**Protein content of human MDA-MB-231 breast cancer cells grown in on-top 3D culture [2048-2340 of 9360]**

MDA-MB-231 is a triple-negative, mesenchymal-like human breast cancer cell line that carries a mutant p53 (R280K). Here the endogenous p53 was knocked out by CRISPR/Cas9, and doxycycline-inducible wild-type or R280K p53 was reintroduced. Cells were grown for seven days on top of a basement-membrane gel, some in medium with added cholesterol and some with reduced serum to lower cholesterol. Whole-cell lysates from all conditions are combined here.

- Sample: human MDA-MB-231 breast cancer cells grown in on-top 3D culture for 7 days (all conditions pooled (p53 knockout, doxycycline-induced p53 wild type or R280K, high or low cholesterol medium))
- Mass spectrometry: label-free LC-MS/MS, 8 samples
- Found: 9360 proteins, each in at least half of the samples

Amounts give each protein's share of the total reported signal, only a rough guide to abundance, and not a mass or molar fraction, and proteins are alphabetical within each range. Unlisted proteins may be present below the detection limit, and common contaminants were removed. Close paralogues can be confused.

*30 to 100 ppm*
{"symbol": "ABLIM3", "name": "Actin-binding LIM protein 3"}
{"symbol": "ACBD5", "name": "Acyl-CoA-binding domain-containing protein 5"}
{"symbol": "ACOX3", "name": "Peroxisomal acyl-coenzyme A oxidase 3"}
{"symbol": "ACP2", "name": "Lysosomal acid phosphatase"}
{"symbol": "ACSF2", "name": "Medium-chain acyl-CoA ligase ACSF2, mitochondrial"}
{"symbol": "ACSS1", "name": "Acetyl-coenzyme A synthetase 2-like, mitochondrial"}
{"symbol": "ACY1", "name": "Aminoacylase-1"}
{"symbol": "ADAM9", "name": "Disintegrin and metalloproteinase domain-containing protein 9"}
{"symbol": "ADD1", "name": "Alpha-adducin"}
{"symbol": "ADK", "name": "Adenosine kinase"}
{"symbol": "ADPRS", "name": "ADP-ribosylhydrolase ARH3"}
{"symbol": "AGO2", "name": "Protein argonaute-2"}
{"symbol": "AKAP13", "name": "A-kinase anchor protein 13"}
{"symbol": "AKAP17A", "name": "A-kinase anchor protein 17A"}
{"symbol": "AKR1C3", "name": "Aldo-keto reductase family 1 member C3"}
{"symbol": "ARPC1A", "name": "Actin-related protein 2/3 complex subunit 1A"}
{"symbol": "ATG3", "name": "Ubiquitin-like-conjugating enzyme ATG3"}
{"symbol": "ATM", "name": "Serine-protein kinase ATM"}
{"symbol": "ATXN10", "name": "Ataxin-10"}
{"symbol": "BCAM", "name": "Basal cell adhesion molecule"}
{"symbol": "BCKDHA", "name": "2-oxoisovalerate dehydrogenase subunit alpha, mitochondrial"}
{"symbol": "BCL2L1", "name": "Bcl-2-like protein 1"}
{"symbol": "BCS1L", "name": "Mitochondrial chaperone BCS1"}
{"symbol": "BPNT1", "name": "3'(2'),5'-bisphosphate nucleotidase 1"}
{"symbol": "BRD4", "name": "Bromodomain-containing protein 4"}
{"symbol": "CAB39L", "name": "Calcium-binding protein 39-like"}
{"symbol": "CAP2", "name": "Adenylyl cyclase-associated protein 2"}
{"symbol": "CARMIL1", "name": "F-actin-uncapping protein LRRC16A"}
{"symbol": "CC2D1A", "name": "Coiled-coil and C2 domain-containing protein 1A"}
{"symbol": "CD46", "name": "Membrane cofactor protein"}
{"symbol": "CDK17", "name": "Cyclin-dependent kinase 17"}
{"symbol": "CDKAL1", "name": "Threonylcarbamoyladenosine tRNA methylthiotransferase"}
{"symbol": "CEP170", "name": "Centrosomal protein of 170 kDa"}
{"symbol": "CHCHD4", "name": "Mitochondrial intermembrane space import and assembly protein 40"}
{"symbol": "CHTOP", "name": "Chromatin target of PRMT1 protein"}
{"symbol": "CIRBP", "name": "Cold-inducible RNA-binding protein"}
{"symbol": "CIT", "name": "Citron Rho-interacting kinase"}
{"symbol": "CLCC1", "name": "Chloride channel CLIC-like protein 1"}
{"symbol": "CLPP", "name": "ATP-dependent Clp protease proteolytic subunit, mitochondrial"}
{"symbol": "CMAS", "name": "N-acylneuraminate cytidylyltransferase"}
{"symbol": "CMBL", "name": "Carboxymethylenebutenolidase homolog"}
{"symbol": "CNPY3", "name": "Protein canopy homolog 3"}
{"symbol": "COA3", "name": "Cytochrome c oxidase assembly factor 3 homolog, mitochondrial"}
{"symbol": "COPS3", "name": "COP9 signalosome complex subunit 3"}
{"symbol": "CRNKL1", "name": "Crooked neck-like protein 1"}
{"symbol": "CRYBG1", "name": "Beta/gamma crystallin domain-containing protein 1"}
{"symbol": "CSTF1", "name": "Cleavage stimulation factor subunit 1"}
{"symbol": "CTR9", "name": "RNA polymerase-associated protein CTR9 homolog"}
{"symbol": "CTSL", "name": "Procathepsin L"}
{"symbol": "CUL4A", "name": "Cullin-4A"}
{"symbol": "CZIB", "name": "CXXC motif containing zinc binding protein"}
{"symbol": "DCAF13", "name": "DDB1- and CUL4-associated factor 13"}
{"symbol": "DCTN4", "name": "Dynactin subunit 4"}
{"symbol": "DEGS1", "name": "Sphingolipid delta(4)-desaturase DES1"}
{"symbol": "DHRS7B", "name": "Dehydrogenase/reductase SDR family member 7B"}
{"symbol": "DHRS9", "name": "Dehydrogenase/reductase SDR family member 9"}
{"symbol": "DIAPH2", "name": "Protein diaphanous homolog 2"}
{"symbol": "DIDO1", "name": "Death-inducer obliterator 1"}
{"symbol": "DNAJC7", "name": "DnaJ homolog subfamily C member 7"}
{"symbol": "DNAJC9", "name": "DnaJ homolog subfamily C member 9"}
{"symbol": "DOCK1", "name": "Dedicator of cytokinesis protein 1"}
{"symbol": "DUSP23", "name": "Dual specificity protein phosphatase 23"}
{"symbol": "DYNC1LI2", "name": "Cytoplasmic dynein 1 light intermediate chain 2"}
{"symbol": "ECHDC1", "name": "Ethylmalonyl-CoA decarboxylase"}
{"symbol": "EED", "name": "Polycomb protein EED"}
{"symbol": "ELOC", "name": "Elongin-C"}
{"symbol": "EMC7", "name": "Endoplasmic reticulum membrane protein complex subunit 7"}
{"symbol": "ERAL1", "name": "GTPase Era, mitochondrial"}
{"symbol": "ERCC6L", "name": "DNA excision repair protein ERCC-6-like"}
{"symbol": "ESF1", "name": "ESF1 homolog"}
{"symbol": "EXOC1", "name": "Exocyst complex component 1"}
{"symbol": "EXOSC6", "name": "Exosome complex component MTR3"}
{"symbol": "EXOSC8", "name": "Exosome complex component RRP43"}
{"symbol": "FADS2", "name": "Acyl-CoA 6-desaturase"}
{"symbol": "FAM120B", "name": "Constitutive coactivator of peroxisome proliferator-activated receptor gamma"}
{"symbol": "FAM50A", "name": "Protein FAM50A"}
{"symbol": "FAM91A1", "name": "Protein FAM91A1"}
{"symbol": "FARSA", "name": "Phenylalanine--tRNA ligase alpha subunit"}
{"symbol": "FKBP1A", "name": "Peptidyl-prolyl cis-trans isomerase FKBP1A"}
{"symbol": "FMNL2", "name": "Formin-like protein 2"}
{"symbol": "FOXRED1", "name": "FAD-dependent oxidoreductase domain-containing protein 1"}
{"symbol": "FTL", "name": "Ferritin light chain"}
{"symbol": "FUCA2", "name": "Plasma alpha-L-fucosidase"}
{"symbol": "GATAD2B", "name": "Transcriptional repressor p66-beta"}
{"symbol": "GLYR1", "name": "Cytokine-like nuclear factor N-PAC"}
{"symbol": "GMPPB", "name": "Mannose-1-phosphate guanylyltransferase catalytic subunit beta"}
{"symbol": "GOLGA2", "name": "Golgin subfamily A member 2"}
{"symbol": "GPAT3", "name": "Glycerol-3-phosphate acyltransferase 3"}
{"symbol": "GPKOW", "name": "G-patch domain and KOW motifs-containing protein"}
{"symbol": "GTF2F1", "name": "General transcription factor IIF subunit 1"}
{"symbol": "H1-10", "name": "Histone H1.10"}
{"symbol": "HCCS", "name": "Holocytochrome c-type synthase"}
{"symbol": "HIBCH", "name": "3-hydroxyisobutyryl-CoA hydrolase, mitochondrial"}
{"symbol": "HIP1", "name": "Huntingtin-interacting protein 1"}
{"symbol": "HNRNPA0", "name": "Heterogeneous nuclear ribonucleoprotein A0"}
{"symbol": "IFIT1", "name": "Antiviral innate immune response effector IFIT1"}
{"symbol": "IFIT3", "name": "Interferon-induced protein with tetratricopeptide repeats 3"}
{"symbol": "IGBP1", "name": "Immunoglobulin-binding protein 1"}
{"symbol": "IGF2BP3", "name": "Insulin-like growth factor 2 mRNA-binding protein 3"}
{"symbol": "IGFBP7", "name": "Insulin-like growth factor-binding protein 7"}
{"symbol": "INPPL1", "name": "Phosphatidylinositol 3,4,5-trisphosphate 5-phosphatase 2"}
{"symbol": "INTS1", "name": "Integrator complex subunit 1"}
{"symbol": "INTS13", "name": "Integrator complex subunit 13"}
{"symbol": "INTS3", "name": "Integrator complex subunit 3"}
{"symbol": "ITCH", "name": "E3 ubiquitin-protein ligase Itchy homolog"}
{"symbol": "JAK1", "name": "Tyrosine-protein kinase JAK1"}
{"symbol": "JPT1", "name": "Jupiter microtubule associated homolog 1"}
{"symbol": "KDM2A", "name": "Lysine-specific demethylase 2A"}
{"symbol": "KIF13B", "name": "Kinesin-like protein KIF13B"}
{"symbol": "KIFC1", "name": "Kinesin-like protein KIFC1"}
{"symbol": "LARP4", "name": "La-related protein 4"}
{"symbol": "LARP4B", "name": "La-related protein 4B"}
{"symbol": "LEMD3", "name": "Inner nuclear membrane protein Man1"}
{"symbol": "LRP1", "name": "Prolow-density lipoprotein receptor-related protein 1"}
{"symbol": "LRPAP1", "name": "Alpha-2-macroglobulin receptor-associated protein"}
{"symbol": "LRRC40", "name": "Leucine-rich repeat-containing protein 40"}
{"symbol": "LRRFIP1", "name": "Leucine-rich repeat flightless-interacting protein 1"}
{"symbol": "LSM4", "name": "U6 snRNA-associated Sm-like protein LSm4"}
{"symbol": "LYPLA1", "name": "Acyl-protein thioesterase 1"}
{"symbol": "MAIP1", "name": "m-AAA protease-interacting protein 1, mitochondrial"}
{"symbol": "MAP1S", "name": "Microtubule-associated protein 1S"}
{"symbol": "MCAM", "name": "Cell surface glycoprotein MUC18"}
{"symbol": "MCCC1", "name": "Methylcrotonoyl-CoA carboxylase subunit alpha, mitochondrial"}
{"symbol": "MCU", "name": "Calcium uniporter protein, mitochondrial"}
{"symbol": "MECP2", "name": "Methyl-CpG-binding protein 2"}
{"symbol": "MEPCE", "name": "7SK snRNA methylphosphate capping enzyme"}
{"symbol": "MGAT1", "name": "Alpha-1,3-mannosyl-glycoprotein 2-beta-N-acetylglucosaminyltransferase"}
{"symbol": "MIA2", "name": "Melanoma inhibitory activity protein 2"}
{"symbol": "MIX23", "name": "Protein MIX23"}
{"symbol": "MOSPD2", "name": "Motile sperm domain-containing protein 2"}
{"symbol": "MRPL17", "name": "Large ribosomal subunit protein bL17m"}
{"symbol": "MRPL46", "name": "Large ribosomal subunit protein mL46"}
{"symbol": "MRPL9", "name": "Large ribosomal subunit protein bL9m"}
{"symbol": "MRPS34", "name": "Small ribosomal subunit protein mS34"}
{"symbol": "MRPS5", "name": "Small ribosomal subunit protein uS5m"}
{"symbol": "MSMO1", "name": "Methylsterol monooxygenase 1"}
{"symbol": "MTX1", "name": "Metaxin-1"}
{"symbol": "MTX2", "name": "Metaxin-2"}
{"symbol": "MYCBP", "name": "c-Myc-binding protein"}
{"symbol": "MYO9B", "name": "Unconventional myosin-IXb"}
{"symbol": "NAA25", "name": "N-alpha-acetyltransferase 25, NatB auxiliary subunit"}
{"symbol": "NAPG", "name": "Gamma-soluble NSF attachment protein"}
{"symbol": "NCOR1", "name": "Nuclear receptor corepressor 1"}
{"symbol": "NDUFB11", "name": "NADH dehydrogenase [ubiquinone] 1 beta subcomplex subunit 11, mitochondrial"}
{"symbol": "NDUFB4", "name": "NADH dehydrogenase [ubiquinone] 1 beta subcomplex subunit 4"}
{"symbol": "NDUFB5", "name": "NADH dehydrogenase [ubiquinone] 1 beta subcomplex subunit 5, mitochondrial"}
{"symbol": "NDUFB9", "name": "NADH dehydrogenase [ubiquinone] 1 beta subcomplex subunit 9"}
{"symbol": "NDUFS7", "name": "NADH dehydrogenase [ubiquinone] iron-sulfur protein 7, mitochondrial"}
{"symbol": "NEDD1", "name": "Protein NEDD1"}
{"symbol": "NELFE", "name": "Negative elongation factor E"}
{"symbol": "NEMF", "name": "Ribosome quality control complex subunit NEMF"}
{"symbol": "NFS1", "name": "Cysteine desulfurase"}
{"symbol": "NFU1", "name": "NFU1 iron-sulfur cluster scaffold homolog, mitochondrial"}
{"symbol": "NIP7", "name": "60S ribosome subunit biogenesis protein NIP7 homolog"}
{"symbol": "NLE1", "name": "Notchless protein homolog 1"}
{"symbol": "NOC4L", "name": "Nucleolar complex protein 4 homolog"}
{"symbol": "NOL10", "name": "Nucleolar protein 10"}
{"symbol": "NRP1", "name": "Neuropilin-1"}
{"symbol": "NSA2", "name": "Ribosome biogenesis protein NSA2 homolog"}
{"symbol": "NT5C3A", "name": "Cytosolic 5'-nucleotidase 3A"}
{"symbol": "NUP37", "name": "Nucleoporin Nup37"}
{"symbol": "NUP62", "name": "Nuclear pore glycoprotein p62"}
{"symbol": "OS9", "name": "Protein OS-9"}
{"symbol": "OTUD4", "name": "OTU domain-containing protein 4"}
{"symbol": "PAFAH1B2", "name": "Platelet-activating factor acetylhydrolase IB subunit alpha2"}
{"symbol": "PAIP1", "name": "Polyadenylate-binding protein-interacting protein 1"}
{"symbol": "PAK1IP1", "name": "p21-activated protein kinase-interacting protein 1"}
{"symbol": "PALM2AKAP2", "name": "PALM2-AKAP2 fusion protein"}
{"symbol": "PARN", "name": "Poly(A)-specific ribonuclease PARN"}
{"symbol": "PCID2", "name": "PCI domain-containing protein 2"}
{"symbol": "PCNP", "name": "PEST proteolytic signal-containing nuclear protein"}
{"symbol": "PCYT1A", "name": "Choline-phosphate cytidylyltransferase A"}
{"symbol": "PEX14", "name": "Peroxisomal membrane protein PEX14"}
{"symbol": "PFKM", "name": "ATP-dependent 6-phosphofructokinase, muscle type"}
{"symbol": "PGS1", "name": "CDP-diacylglycerol--glycerol-3-phosphate 3-phosphatidyltransferase, mitochondrial"}
{"symbol": "PHIP", "name": "PH-interacting protein"}
{"symbol": "PICALM", "name": "Phosphatidylinositol-binding clathrin assembly protein"}
{"symbol": "PIK3C3", "name": "Phosphatidylinositol 3-kinase catalytic subunit type 3"}
{"symbol": "PKP2", "name": "Plakophilin-2"}
{"symbol": "PLEKHA5", "name": "Pleckstrin homology domain-containing family A member 5"}
{"symbol": "PLXND1", "name": "Plexin-D1"}
{"symbol": "PMVK", "name": "Phosphomevalonate kinase"}
{"symbol": "PNKP", "name": "Bifunctional polynucleotide phosphatase/kinase"}
{"symbol": "PODXL", "name": "Podocalyxin"}
{"symbol": "POGZ", "name": "Pogo transposable element with ZNF domain"}
{"symbol": "POLR3A", "name": "DNA-directed RNA polymerase III subunit RPC1"}
{"symbol": "PPCS", "name": "Phosphopantothenate--cysteine ligase"}
{"symbol": "PPFIA1", "name": "Liprin-alpha-1"}
{"symbol": "PPIE", "name": "Peptidyl-prolyl cis-trans isomerase E"}
{"symbol": "PPM1F", "name": "Protein phosphatase 1F"}
{"symbol": "PPM1G", "name": "Protein phosphatase 1G"}
{"symbol": "PPOX", "name": "Protoporphyrinogen oxidase"}
{"symbol": "PPP1R13L", "name": "RelA-associated inhibitor"}
{"symbol": "PPP1R9B", "name": "Neurabin-2"}
{"symbol": "PPP4R1", "name": "Serine/threonine-protein phosphatase 4 regulatory subunit 1"}
{"symbol": "PSMB3", "name": "Proteasome subunit beta type-3"}
{"symbol": "PSMD8", "name": "26S proteasome non-ATPase regulatory subunit 8"}
{"symbol": "PSME4", "name": "Proteasome activator complex subunit 4"}
{"symbol": "PSPC1", "name": "Paraspeckle component 1"}
{"symbol": "PTPN12", "name": "Tyrosine-protein phosphatase non-receptor type 12"}
{"symbol": "PTPRA", "name": "Receptor-type tyrosine-protein phosphatase alpha"}
{"symbol": "PUS1", "name": "Pseudouridylate synthase 1 homolog"}
{"symbol": "PYCR3", "name": "Pyrroline-5-carboxylate reductase 3"}
{"symbol": "QKI", "name": "KH domain-containing RNA-binding protein QKI"}
{"symbol": "RAB11FIP1", "name": "Rab11 family-interacting protein 1"}
{"symbol": "RAB32", "name": "Ras-related protein Rab-32"}
{"symbol": "RAD23A", "name": "UV excision repair protein RAD23 homolog A"}
{"symbol": "RBM15", "name": "RNA-binding protein 15"}
{"symbol": "RBM17", "name": "Splicing factor 45"}
{"symbol": "RBM22", "name": "Pre-mRNA-splicing factor RBM22"}
{"symbol": "RBM27", "name": "RNA-binding protein 27"}
{"symbol": "RBM7", "name": "RNA-binding protein 7"}
{"symbol": "RECQL", "name": "ATP-dependent DNA helicase Q1"}
{"symbol": "RIN1", "name": "Ras and Rab interactor 1"}
{"symbol": "RIPK1", "name": "Receptor-interacting serine/threonine-protein kinase 1"}
{"symbol": "RNF20", "name": "E3 ubiquitin-protein ligase BRE1A"}
{"symbol": "RNF40", "name": "E3 ubiquitin-protein ligase BRE1B"}
{"symbol": "RPF2", "name": "Ribosome production factor 2 homolog"}
{"symbol": "RPL34", "name": "Large ribosomal subunit protein eL34"}
{"symbol": "RPRD2", "name": "Regulation of nuclear pre-mRNA domain-containing protein 2"}
{"symbol": "RPS15", "name": "Small ribosomal subunit protein uS19"}
{"symbol": "RPS20", "name": "Small ribosomal subunit protein uS10"}
{"symbol": "RPS26", "name": "Small ribosomal subunit protein eS26"}
{"symbol": "RSF1", "name": "Remodeling and spacing factor 1"}
{"symbol": "S100A2", "name": "Protein S100-A2"}
{"symbol": "SAE1", "name": "SUMO-activating enzyme subunit 1"}
{"symbol": "SAR1A", "name": "Small COPII coat GTPase SAR1A"}
{"symbol": "SCYL1", "name": "N-terminal kinase-like protein"}
{"symbol": "SELENBP1", "name": "Methanethiol oxidase"}
{"symbol": "SHTN1", "name": "Shootin-1"}
{"symbol": "SIPA1L1", "name": "Signal-induced proliferation-associated 1-like protein 1"}
{"symbol": "SLC29A1", "name": "Equilibrative nucleoside transporter 1"}
{"symbol": "SLC30A7", "name": "Zinc transporter 7"}
{"symbol": "SMARCA4", "name": "SWI/SNF-related matrix-associated actin-dependent regulator of chromatin subfamily A member 4"}
{"symbol": "SNAP29", "name": "Synaptosomal-associated protein 29"}
{"symbol": "SNRPF", "name": "Small nuclear ribonucleoprotein F"}
{"symbol": "SNX8", "name": "Sorting nexin-8"}
{"symbol": "SOAT1", "name": "Sterol O-acyltransferase 1"}
{"symbol": "SPARC", "name": "SPARC"}
{"symbol": "SPR", "name": "Sepiapterin reductase"}
{"symbol": "SPTLC2", "name": "Serine palmitoyltransferase 2"}
{"symbol": "STAG1", "name": "Cohesin subunit SA-1"}
{"symbol": "STAT2", "name": "Signal transducer and activator of transcription 2"}
{"symbol": "STK38", "name": "Serine/threonine-protein kinase 38"}
{"symbol": "STUB1", "name": "E3 ubiquitin-protein ligase CHIP"}
{"symbol": "SYAP1", "name": "Synapse-associated protein 1"}
{"symbol": "TBC1D10A", "name": "TBC1 domain family member 10A"}
{"symbol": "TBC1D15", "name": "TBC1 domain family member 15"}
{"symbol": "THNSL1", "name": "Threonine synthase-like 1"}
{"symbol": "THOC3", "name": "THO complex subunit 3"}
{"symbol": "THOC5", "name": "THO complex subunit 5"}
{"symbol": "THYN1", "name": "Thymocyte nuclear protein 1"}
{"symbol": "TJP2", "name": "Tight junction protein 2"}
{"symbol": "TMEM106B", "name": "Transmembrane protein 106B"}
{"symbol": "TMEM63A", "name": "Mechanosensitive cation channel TMEM63A"}
{"symbol": "TNPO3", "name": "Transportin-3"}
{"symbol": "TRIM23", "name": "E3 ubiquitin-protein ligase TRIM23"}
{"symbol": "TRMT1L", "name": "tRNA (guanine(27)-N(2))-dimethyltransferase"}
{"symbol": "TSG101", "name": "Tumor susceptibility gene 101 protein"}
{"symbol": "TSNAX", "name": "Translin-associated protein X"}
{"symbol": "TTC38", "name": "Tetratricopeptide repeat protein 38"}
{"symbol": "TUBB6", "name": "Tubulin beta-6 chain"}
{"symbol": "TXLNG", "name": "Gamma-taxilin"}
{"symbol": "TXNDC12", "name": "Thioredoxin domain-containing protein 12"}
{"symbol": "TXNIP", "name": "Thioredoxin-interacting protein"}
{"symbol": "TYMS", "name": "Thymidylate synthase"}
{"symbol": "UAP1", "name": "UDP-N-acetylhexosamine pyrophosphorylase"}
{"symbol": "UBE2D3", "name": "Ubiquitin-conjugating enzyme E2 D3"}
{"symbol": "UBE2E2", "name": "Ubiquitin-conjugating enzyme E2 E2"}
{"symbol": "UBE2O", "name": "(E3-independent) E2 ubiquitin-conjugating enzyme"}
{"symbol": "UBE2Z", "name": "Ubiquitin-conjugating enzyme E2 Z"}
{"symbol": "UBE3A", "name": "Ubiquitin-protein ligase E3A"}
{"symbol": "UBR2", "name": "E3 ubiquitin-protein ligase UBR2"}
{"symbol": "UCHL3", "name": "Ubiquitin carboxyl-terminal hydrolase isozyme L3"}
{"symbol": "UFSP2", "name": "Ufm1-specific protease 2"}
{"symbol": "UNC45A", "name": "Protein unc-45 homolog A"}
{"symbol": "UQCRQ", "name": "Cytochrome b-c1 complex subunit 8"}
{"symbol": "USP11", "name": "Ubiquitin carboxyl-terminal hydrolase 11"}
{"symbol": "UTP4", "name": "U3 small nucleolar RNA-associated protein 4 homolog"}
{"symbol": "VPS13C", "name": "Intermembrane lipid transfer protein VPS13C"}
{"symbol": "VTA1", "name": "Vacuolar protein sorting-associated protein VTA1 homolog"}
{"symbol": "WAPL", "name": "Wings apart-like protein homolog"}
{"symbol": "WASF2", "name": "Actin-binding protein WASF2"}
{"symbol": "WBP2", "name": "WW domain-binding protein 2"}
{"symbol": "WDHD1", "name": "WD repeat and HMG-box DNA-binding protein 1"}
{"symbol": "WDR18", "name": "WD repeat-containing protein 18"}
{"symbol": "WDR44", "name": "WD repeat-containing protein 44"}
{"symbol": "WDR46", "name": "WD repeat-containing protein 46"}
{"symbol": "XAB2", "name": "Pre-mRNA-splicing factor SYF1"}
{"symbol": "XRCC1", "name": "DNA repair protein XRCC1"}
{"symbol": "YARS2", "name": "Tyrosine--tRNA ligase, mitochondrial"}
{"symbol": "ZNF326", "name": "DBIRD complex subunit ZNF326"}
{"symbol": "ZNF638", "name": "Zinc finger protein 638"}